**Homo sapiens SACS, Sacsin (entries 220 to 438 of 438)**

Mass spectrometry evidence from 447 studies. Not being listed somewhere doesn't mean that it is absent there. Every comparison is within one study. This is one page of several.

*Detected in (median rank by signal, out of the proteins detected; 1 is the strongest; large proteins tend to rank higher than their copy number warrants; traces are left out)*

H1299 cells — rank 4000 of 7500 (2 studies, 3400 to 4700)
brain — rank 3300 of 5100 (3 studies, 1400 to 3500)
MOLM-13 cells — rank 4100 of 7600 (2 studies, 3600 to 4500)
head and neck squamous cell carcinoma tumor — rank 4500 of 9200 (1 study)
OVCAR-8 cells — rank 3800 of 6600 (1 study)
Jurkat cells — rank 4000 of 7300 (6 studies, 300 to 5200)
SIG-M5 cells — rank 3600 of 5800 (1 study)
EOL-1 cells — rank 3600 of 5900 (1 study)
ML-2 cells — rank 3600 of 5800 (1 study)
KYSE-270 cells — rank 4400 of 8300 (1 study)
SK-N-BE(2) cells — rank 3900 of 6600 (2 studies, 3200 to 4600)
SW480 cells — rank 4300 of 7900 (5 studies, 1900 to 5200)
blastocyst — rank 3700 of 5800 (1 study)
brain endothelial cells — rank 4500 of 8500 (1 study)
entorhinal cortex — rank 3400 of 4800 (1 study)
RS4;11 cells — rank 3700 of 5800 (1 study)
MM.1S cells — rank 4200 of 7600 (2 studies, 3700 to 4800)
PC-3 cells — rank 4100 of 7200 (4 studies, 3100 to 4900)
HMC3 cells — rank 4400 of 8100 (2 studies, 3800 to 5000)
lung endothelial cells — rank 4500 of 8500 (1 study)
synovial fibroblasts — rank 3800 of 6000 (1 study)
A549 cells — rank 4100 of 6900 (9 studies, middle half 3600 to 5300)
kidney endothelial cells — rank 4500 of 8500 (1 study)
MDA-MB-468 cells — rank 4500 of 8200 (2 studies, 3300 to 5700)
endothelial colony forming cells — rank 4500 of 8300 (1 study)
SET-2 cells — rank 3800 of 5900 (1 study)
neural stem cells — rank 4600 of 8400 (2 studies, 3900 to 5200)
MOLT-4 cells — rank 3900 of 6100 (1 study)
HPAC cells — rank 3900 of 6100 (1 study)
aortic endothelial cells — rank 4700 of 8600 (1 study)
QBI-293 cells — rank 4300 of 7000 (1 study)
Mono-Mac-6 cells — rank 3900 of 6000 (1 study)
A2780 cells — rank 4100 of 6300 (2 studies, 3100 to 5100)
PSN1 cells — rank 4900 of 8900 (1 study)
UT-7 cells — rank 4000 of 5900 (1 study)
cancer cell lines — rank 4400 of 6900 (2 studies, 4200 to 4500)
SK-MEL-147 cells — rank 4700 of 8000 (1 study)
MM6 cells — rank 4100 of 5900 (1 study)
ovarian clear cell carcinoma cells — rank 4100 of 6100 (1 study)
Hep3B2.1-7 cells — rank 4300 of 6600 (1 study)
OV231 cells — rank 4500 of 7200 (1 study)
placenta barrier model — rank 4500 of 7000 (1 study)
medulloblastoma — rank 4700 of 7700 (2 studies, 4300 to 5100)
bone marrow mesenchymal stromal cells — rank 4100 of 5800 (1 study)
SW620 cells — rank 4400 of 6800 (3 studies, 3900 to 4400)
AsPC-1 cells — rank 4400 of 6700 (1 study)
KM12 cells — rank 4500 of 6700 (1 study)
MelJuSo cells — rank 4500 of 6700 (1 study)
MFM223 and MDA-MB-231 cells — rank 4600 of 6900 (1 study)
MCF10A cells — rank 4800 of 7400 (3 studies, 2400 to 6400)
valve interstitial cells — rank 4900 of 7600 (1 study)
KM12SM cells — rank 4600 of 6700 (1 study)
medulloblastoma tumor — rank 5200 of 8300 (1 study)
pancreatic tumor — rank 5000 of 7600 (1 study)
Panc-1 cells — rank 5300 of 8400 (3 studies, 2000 to 6000)
liver endothelial cells — rank 5300 of 8400 (1 study)
cardiac endothelial cells — rank 5300 of 8400 (1 study)
articular chondrocytes — rank 4900 of 7200 (1 study)
HT-29 cells — rank 5100 of 7500 (1 study)
iPSC-derived cardiomyocytes — rank 5600 of 8800 (2 studies, 4400 to 6700)
gastric cancer cell lines — rank 5200 of 7500 (1 study)
IMR-90 cells — rank 5200 of 7500 (1 study)
cultured cancer cells — rank 5500 of 8300 (1 study)
OCI-Ly1 cells — rank 5400 of 7900 (1 study)
DLD-1 cells — rank 5500 of 8100 (2 studies, 4600 to 6400)

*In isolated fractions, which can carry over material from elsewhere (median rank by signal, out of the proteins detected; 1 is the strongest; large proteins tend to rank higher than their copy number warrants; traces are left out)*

fibroblasts, organelles — rank 72 of 6700 (1 study)
fibroblasts, organelles (Homo sapiens with Murine respirovirus) — rank 73 of 6700 (1 study)
MDA-MB-231 cells, mitochondria — rank 190 of 2100 (1 study)
fibroblasts, nucleus — rank 350 of 6600 (1 study)
fibroblasts, nucleus (Homo sapiens with Murine respirovirus) — rank 420 of 6600 (1 study)
T47D cells, mitochondria — rank 290 of 2100 (1 study)
MCF-12F cells, mitochondria — rank 340 of 2100 (1 study)
brain white matter, myelin — rank 500 of 4600 (1 study)
fibroblasts, cytosol — rank 740 of 6100 (1 study)
cerebral cortex, synaptoneurosomes — rank 740 of 5400 (1 study)
HEK293T cells, lysosomes — rank 540 of 2700 (1 study)
fibroblasts, cytosol (Homo sapiens with Murine respirovirus) — rank 800 of 5900 (1 study)
SHEP21N cells, membranes — rank 640 of 3200 (1 study)
angular gyrus, sarkosyl-insoluble fraction — rank 1100 of 7500 (1 study)
spinal cord, synaptoneurosomes — rank 1200 of 5500 (1 study)
Huh7 cells, cytoplasm — rank 1700 of 5700 (1 study)

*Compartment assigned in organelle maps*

ribosome — Flp-In 293 cells
nucleus (UniProt gives cytoplasm) — U2OS cells

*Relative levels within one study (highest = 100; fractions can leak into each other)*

thyroid cancer cells 100, kidney cancer cell lines 75, skin cancer cell lines 50, central nervous system cancer cell lines 49, down to urinary tract cancer cells 23
BT-549 cells 100, HCC1187 cells 43, HCC1569 cells 24, HCC1954 cells 19, down to LCC2 cells 16
BT-549 cells 100, HCC2157 cells 55, MDA-MB-231 cells 45, HCC1599 cells 38, down to MDA-MB-468 cells 22
induced pluripotent stem cells 100, HT-29 cells 39, RKO cells 35
foreskin fibroblasts 100, embryonic stem cells 72, embryoid bodies 53
HL-60 cells 100, PLB-985 cells 75, KG-1 cells 59, OCI-AML3 cells 49, down to PL-21 cells 11
A375 cells 100, RPMI-7951 cells 60, SK-MEL-1 cells 33, SH-4 cells 28, down to SK-MEL-3 cells 4
ALL-PO cells 100, 697 cells 77, HAL-01 cells 64, A3 cells 60, down to MN-60 cells 20
OVSAHO cells 100, IGROV1 cells 61, SK-OV-3 cells 39, JHOC-5 cells 36, down to KURAMOCHI cells 17
fractions of MDA-MB-231 cells: small extracellular vesicles 100, large extracellular vesicles 49, blebbisomes 45, motile vesicles 25

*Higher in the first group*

human 22Rv1 prostate cancer cells vs human RWPE-1 benign prostate epithelial cells; 22Rv1 prostate cancer cells vs benign RWPE-1 cells, both in MEM: 2.1x (n=3)
human A375 melanoma cells; CR-1-31-B (10 nM, 36 h) vs DMSO: 1.5x (n=4)
BRAF-inhibitor-resistant human A375R melanoma cells selected with PLX4032; CR-1-31-B (10 nM, 36 h) vs DMSO: 1.5x (n=4)
primary B cells isolated from human peripheral blood and cultured; EBV infection (2 days) vs uninfected: 1.3x (n=3)
primary B cells isolated from human peripheral blood and cultured; EBV infection (4 days) vs uninfected: 2.5x (n=3)
primary B cells isolated from human peripheral blood and cultured; EBV infection (7 days) vs uninfected: 2.7x (n=3)
primary B cells isolated from human peripheral blood and cultured; EBV infection (14 days) vs uninfected: 3.2x (n=3)
primary B cells isolated from human peripheral blood and cultured; EBV infection (28 days) vs uninfected: 2.8x (n=3)
brain tissue from human donors; c9+FTLD-TDP vs healthy control: 2.8x (n=10)
10-week cortical organoids differentiated from human induced pluripotent stem cells vs human induced pluripotent stem cells (UCLiOO017-A-1 line); cortical organoids (IDMA medium) vs undifferentiated iPSCs: 1.7x (n=3)
10-week cortical organoids differentiated from human induced pluripotent stem cells vs human induced pluripotent stem cells (UCLiOO017-A-1 line); cortical organoids (BrainPhys medium) vs undifferentiated iPSCs: 1.9x (n=3)
human HCCLM3 hepatocellular carcinoma cells; TGFB1 (10 ng/mL, 48 h) vs untreated: 1.9x (n=3)
human hiPSC-derived Ngn2-induced neurons vs human hiPSCs; Ngn2-induced neurons (18 days) vs hiPSCs: 3.2x (n=2)
H9 human embryonic stem cells differentiating into induced neurons by NGN2 induction; day 10 vs day 0 of neuronal differentiation: 1.4x (n=2)
H9 human embryonic stem cells differentiating into induced neurons by NGN2 induction; day 12 vs day 0 of neuronal differentiation: 1.8x (n=2)
human iPSC-derived cells carrying doxycycline-inducible NGN2, cultured feeder-free; day 7 of neuronal induction vs undifferentiated iPSCs: 3.2x (n=3)
human iPSC-derived cells carrying doxycycline-inducible NGN2, cultured feeder-free; day 14 of neuronal induction vs undifferentiated iPSCs: 3.7x (n=3)
small extracellular vesicles from the supernatant of human iPSC-derived astrocytes; JC polyomavirus infection (day 14) vs mock infection: 1.7x (n=4)
human iPSC-derived cardiomyocytes; day 60 vs day 5 of maturation, wild type: 4.3x (n=3)
human KOLF2.1J iPSCs differentiated into neurons in culture; day 3 of neuronal differentiation vs undifferentiated iPSCs: 1.7x (n=5)
human KOLF2.1J iPSCs differentiated into neurons in culture; day 7 of neuronal differentiation vs undifferentiated iPSCs: 3.3x (n=5)
human KOLF2.1J iPSCs differentiated into neurons in culture; day 10 of neuronal differentiation vs undifferentiated iPSCs: 3.1x (n=5)
human KOLF2.1J iPSCs differentiated into neurons in culture; day 14 of neuronal differentiation vs undifferentiated iPSCs: 3.4x (n=5); this study has 2 more such comparisons
human NGN3-inducible iPSC-derived neurons (NGN3m line) differentiated in culture; day 3 vs day 0 of doxycycline-induced NGN3 differentiation: 7.6x (n=3)
human NGN3-inducible iPSC-derived neurons (NGN3m line) differentiated in culture; day 5 vs day 0 of doxycycline-induced NGN3 differentiation: 17x (n=3)
human NGN3-inducible iPSC-derived neurons (NGN3m line) differentiated in culture; day 5 vs day 3 of doxycycline-induced NGN3 differentiation: 2.1x (n=3)
human K029A melanoma cells; chronic BRAF-inhibitor resistant vs parental, both DMSO-treated: 2.2x (n=3)
human K562 chronic myeloid leukemia cells and their imatinib-resistant derivative ImR; imatinib-resistant ImR vs parental K562, both drug-free: 1.3x (n=4)
immortalized human KM155C25 skeletal muscle satellite cells; differentiation day 1 (24 h) vs proliferating myoblasts (day -1): 1.5x (n=3)
immortalized human KM155C25 skeletal muscle satellite cells; differentiation day 2 (48 h) vs proliferating myoblasts (day -1): 1.5x (n=3)
immortalized human KM155C25 skeletal muscle satellite cells; differentiation day 3 (72 h) vs proliferating myoblasts (day -1): 1.4x (n=3)
immortalized human KM155C25 skeletal muscle satellite cells; differentiation day 4 (96 h) vs proliferating myoblasts (day -1): 1.3x (n=3)
early-stage non-small cell lung cancer tumours; large cell neuroendocrine carcinoma vs adenocarcinoma: 1.7x (n=10)
human LX-2 hepatic stellate cell line lysates; TGF-β1 vs untreated: 1.5x (n=6)
human MCF10A cells; TGF-β1 (10 days) vs untreated: 1.4x (n=2)
human MCF-7 breast cancer cells FACS-sorted from 3D spheroids; co-culture with neural progenitor cells vs spheroids alone: 1.4x (n=4)
human iPSC-derived patterned motor neurons; differentiation time point 10 vs time point 1: 8.8x (n=2)
immortalized human skeletal muscle cells (7304.1 line) in differentiation medium vs immortalized human skeletal muscle cells (7304.1 line) in proliferation medium; differentiation medium vs proliferation medium: 2x (n=3)
human WaGa Merkel cell carcinoma cells; TA shRNA knockdown vs no knockdown, both with doxycycline for 9 days: 1.7x (n=3)

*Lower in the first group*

human ASC/TERT1 adipose-derived mesenchymal stem cells carrying an empty vector; osteogenic induction for 14 days vs growth medium (day 0), mock control cells: 2.5x (n=3)
human ASC/TERT1 adipose-derived mesenchymal stem cells carrying a control shRNA vector; osteogenic induction for 14 days vs growth medium (day 0), control shRNA cells: 1.9x (n=3)
primary human brain astrocytes cultured from healthy cortical tissue; HIV-1 and SARS-CoV-2 co-infection vs mock: 1.5x (n=3)
cultured human cells; covalent PIN1 inhibitor CL41 vs DMSO: 1.3x (n=2)
human neocortex-derived neuroepithelial stem cell cultures; 30 days of differentiation vs undifferentiated stem cells: 2.1x (n=3)
human neocortex-derived neuroepithelial stem cell cultures; 60 days of differentiation vs undifferentiated stem cells: 2.5x (n=3)
human neocortex-derived neuroepithelial stem cell cultures; 90 days of differentiation vs undifferentiated stem cells: 3.1x (n=3)
human neocortex-derived neuroepithelial stem cell cultures; 120 days of differentiation vs undifferentiated stem cells: 3.3x (n=2)
embryoid bodies differentiated from human HS980 embryonic stem cells vs human HS980 embryonic stem cells; embryoid body differentiation vs undifferentiated stem cells: 1.4x (n=3)
human HAP1 cells; USP18 knockout vs wild type, both treated with IFN: quantified only in WT + IFN (n=3)
human HAP1 cells; IFNα2a vs untreated, in USP18 knockout: quantified only in KO (n=3)
crude chromatin fraction of human HEK293 cells; heat shock followed by recovery vs control: 1.5x (n=3)
human HEK293T cells; chronic heat stress 39 °C for 1 day vs 37 °C, wild type: 1.6x (n=3)
human HEK293T cells; chronic heat stress 39 °C for 1 day vs 37 °C, Hsp90α knockout: 1.5x (n=3)
human HEK293T cells; chronic heat stress 39 °C for 4 days vs 37 °C, Hsp90α knockout: 1.9x (n=3)
human HEK293T cells; NDUFAF4 knockout vs wild type: 2.1x (n=3)
human HEK293T cells; TIMMDC1 knockout vs wild type: 1.6x (n=3)
lysosomes purified from human HEK293T cells; LYSET knockout vs wild type: 2.9x (n=3)
human HFF-1 foreskin fibroblasts; HCMV infection (48 h) vs mock, in wild-type cells: 2.7x (n=4)
human HFF-1 foreskin fibroblasts; HCMV infection (72 h) vs mock, in wild-type cells: 2.5x (n=4)
human HFF-1 foreskin fibroblasts; HCMV infection (48 h) vs mock, in ZAP knockout cells: 1.6x (n=4)
human HFF-1 foreskin fibroblasts; HCMV infection (72 h) vs mock, in ZAP knockout cells: 3.3x (n=4)
human HMC3 microglial cells; Torin2 (24 h) vs DMSO: 1.9x (n=3)
human HT29 colorectal cancer cells; PHD2 and GSTP1 double knockout vs control: 1.6x (n=3)
human hTERT RPE-1 retinal pigment epithelial cells; ionizing radiation-induced senescence vs proliferating cells: 1.8x (n=4)
human Huh7 cells; 10 µM DUBTAC A1 (48 h) vs DMSO: 1.9x (n=3)
proliferative early-passage human IMR90 lung fibroblasts; Inflachromene (5 days) vs untreated: 1.5x (n=3)
proliferative early-passage human IMR90 lung fibroblasts; DMAG-17 (3 days) vs untreated: 2.1x (n=3)
induced hepatocytes differentiated from human iPSCs in culture vs human induced pluripotent stem cells; induced hepatocytes vs iPSCs, both control: quantified only in iPSC control (n=5)
human Ff-I01 iPSCs differentiated into hepatocyte-like cells in 2D culture; day 4 of differentiation vs day 0 iPSCs: 1.8x (n=2)
human Ff-I01 iPSCs differentiated into hepatocyte-like cells in 2D culture; day 7 of differentiation vs day 0 iPSCs: 3.7x (n=3)
human Ff-I01 iPSCs differentiated into hepatocyte-like cells in 2D culture; day 9 of differentiation vs day 0 iPSCs: 3x (n=3)
human MDA-MB-231 breast cancer cells; palbociclib (7 days) vs DMSO, in serum-containing medium: 1.3x (n=2)
human MDA-MB-231 triple-negative breast cancer cells; radioresistant vs parental (radiosensitive): 1.7x (n=3)
human PANC-1 pancreatic cancer cells; RMC-7977 (168 h) vs DMSO: 1.9x (n=3)
human PaTu-8902 pancreatic cancer cells; 500 nM brequinar (7 days) vs DMSO: 1.9x (n=3)
human PaTu-8902 pancreatic cancer cells; 5 uM brequinar (7 days) vs DMSO: 1.5x (n=3)
human RPE1 cells arrested in G1 with palbociclib; palbociclib alone (enlarged) vs palbociclib plus Torin1 for 6 days: 1.6x (n=3)
human RPE1 cells arrested in G1 with palbociclib; enlarged cells vs contact-inhibited cells, both in palbociclib for 6 days: 1.3x (n=3)
human SH-SY5Y neuroblastoma cells; retinoic acid (7 days) vs vehicle: quantified only in vehicle 7 d (n=3)
human SH-SY5Y neuroblastoma cells; differentiated vs undifferentiated, wild type: 1.5x (n=3)
human SH-SY5Y neuroblastoma cells; differentiation for 10 days vs undifferentiated, wild type: 2.7x (n=3)
human SUM159 breast cancer cells; MZ1-resistant vs parental: 1.6x (n=4)
human SW620 colorectal adenocarcinoma cells vs human SW480 colorectal adenocarcinoma cells; SW620 vs SW480 cells: 1.4x (n=3)
tissue-engineered human veins; reconditioning with whole blood vs decellularized: 1.7x (n=15)

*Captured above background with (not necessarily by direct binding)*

immunoprecipitates from human 59M ovarian cancer cells; anti-PP4C vs IgG, control shRNA: quantified only in ctrl PP4C IP (n=3)
streptavidin pull-downs of biotinylated proteins from human cells with doxycycline-inducible TurboID fusions; RAF1 catalytic domain-TurboID vs GFP-TurboID, both in full medium: 4.2x (n=3)
streptavidin pull-downs of biotinylated proteins from human cells with doxycycline-inducible TurboID fusions; RAF1 catalytic domain-TurboID vs GFP-TurboID, both serum starved for 20 h: 4.7x (n=3)
streptavidin pull-downs of biotinylated proteins from human cells with doxycycline-inducible TurboID fusions; RAF1 catalytic domain-TurboID vs GFP-TurboID, both amino acid starved for 30 min: 5.4x (n=3)
biotinylated DNA pull-downs from nuclear extracts of human glioblastoma stem cells; IQGAP3 promoter region 1 DNA pull-down vs control pull-down: 6.4x (n=2)
APEX2 proximity-labelling streptavidin pull-downs from human HEK293 Flp-In T-REx cells; APEX2-ULK1 vs APEX2 alone, both with non-targeting siRNA: 3.8x (n=3)
human 293T cells; organic solvent extraction followed by Ti4+-IMAC capture vs total cell lysate: 160x (n=3)
anti-FLAG pull-downs from human MDA-MB-231 cells; Flag-UBL3 pull-down vs Flag empty vector: 21x (n=3)
anti-FLAG pull-downs from human MDA-MB-231 cells; Flag-UBL3 pull-down vs Flag-UBL3 C113/114A mutant pull-down: 12x (n=3)
anti-GFP pull-downs from nuclear extracts of human MOLM13 cells expressing Menin-GFP; Menin-GFP pull-down vs control beads, untreated: quantified only in Menin-GFP (n=2)
streptavidin pull-downs of APEX-biotinylated proteins from tetracycline-induced human U2OS cells under sodium arsenate stress; G3BP1-APEX vs NES-APEX pull-down, both with DMSO and arsenate stress: 2.1x (n=3)
streptavidin pull-downs of APEX-biotinylated proteins from tetracycline-induced human U2OS cells under sodium arsenate stress; G3BP1-APEX vs NES-APEX pull-down, both with QUMA-1 and arsenate stress: 3.3x (n=4)
APEX2 proximity-labelling streptavidin pull-downs from human U2OS Flp-In T-REx cells expressing mitochondria-anchored FRB-FIS1; APEX2-ULK1 wild type vs APEX2 alone, both tethered to mitochondria: 3.8x (n=3)

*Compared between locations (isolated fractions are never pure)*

Homo sapiens CD4+ T cells; nucleus vs cytosol, resting cells: 2.1x lower (n=3)
Homo sapiens CD4+ T cells; membrane/organelle fraction vs cytosol, resting cells: 1.9x lower (n=3)
Homo sapiens; foreskin fibroblasts vs HS980 embryonic stem cells: 1.4x higher (n=3)
human HEK293T cells expressing cleavable epitope-tagged SEC61b; microsomes vs cell lysate: 1.4x lower (n=3)
Homo sapiens; HT-29 cells vs iPSCs: 2.5x lower (n=3)
Homo sapiens; hiPS cells vs HEK293 cells, both carrying inducible KRAB-dCas9: 3.4x lower (n=3)
Homo sapiens; KURAMOCHI vs OVSAHO cells: 4.9x lower (n=6)
extracellular vesicles from human MDA-MB-231 breast cancer cells; MoVes vs small EVs: 3.8x lower (n=3)
Homo sapiens; RKO cells vs iPSCs: 2.7x lower (n=3)

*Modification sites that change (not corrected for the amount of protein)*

S1779 phosphorylation (Q9NZJ4): human BT-474 cells; 10% serum (10 min) vs untreated: 2.3x higher (n=4)
S1779 phosphorylation (Q9NZJ4): human cardiac myocytes (HCM) in culture; 10% serum (10 min) vs untreated: 2.4x higher (n=4)
S1779 phosphorylation (Q9NZJ4): human DLD-1 cells; 10% serum (10 min) vs untreated: 6.6x higher (n=4)
S1779 phosphorylation (Q9NZJ4): human HCT116 cells; Salmonella infection (30 min) vs uninfected: 2.3x higher (n=3)
S1779 phosphorylation (Q9NZJ4): human HCT116 cells; Salmonella infection (2 h) vs uninfected: 2.2x higher (n=3)
S1779 phosphorylation (Q9NZJ4): human ML-1 cells; 10% serum (10 min) vs untreated: 1.8x higher (n=4)
S1779 phosphorylation (Q9NZJ4): human retinal pigment epithelial cells; USP7 inhibitor (2 h) vs untreated: 2.3x higher (n=3)
S1779 phosphorylation (Q9NZJ4): human retinal pigment epithelial cells; USP7 inhibitor (4 h) vs untreated: 2.3x higher (n=2)
S1779 phosphorylation (Q9NZJ4): human retinal pigment epithelial cells; okadaic acid vs untreated: 2.2x higher (n=3)
S1779 phosphorylation (Q9NZJ4): human WM239a melanoma cells stably expressing BRAF V600E; trametinib (1 µM, 2 h) vs DMSO: 3.9x lower (n=4)
S2511 phosphorylation (Q9NZJ4): human BT-474 cells; 10% serum (10 min) vs untreated: 3.2x lower (n=4)
S2511 phosphorylation (Q9NZJ4): human HCT116 cells; Salmonella infection (30 min) vs uninfected: 1.9x higher (n=3)
S2511 phosphorylation (Q9NZJ4): human retinal pigment epithelial cells; okadaic acid vs untreated: 1.8x higher (n=3)
S4264 phosphorylation (Q9NZJ4): human cardiac myocytes (HCM) in culture; 10% serum (10 min) vs untreated: 1.8x higher (n=4)
S4264 phosphorylation (Q9NZJ4): human DLD-1 cells; 10% serum (10 min) vs untreated: 76x higher (n=4)
S4264 phosphorylation (Q9NZJ4): human OVCAR5 ovarian cancer cells; cisplatin for 24 h vs untreated, V5-CT45 cells: 2.4x lower (n=4)
S4264 phosphorylation (Q9NZJ4): human retinal pigment epithelial cells; USP7 inhibitor (4 h) vs untreated: 1.4x higher (n=2)
S4264 phosphorylation (Q9NZJ4): differentiated human SGBS adipocytes at day 12; 2 µM rosiglitazone vs solvent control: quantified only in solvent (n=4)
T4266 phosphorylation (Q9NZJ4): human DLD-1 cells; 10% serum (10 min) vs untreated: 83x lower (n=4)
Y2509 phosphotyrosine (Q9NZJ4): human TMD8 lymphoma cells expressing BTK; BTK L528W vs wild-type BTK, both DMSO-treated: 1.3x lower (n=2)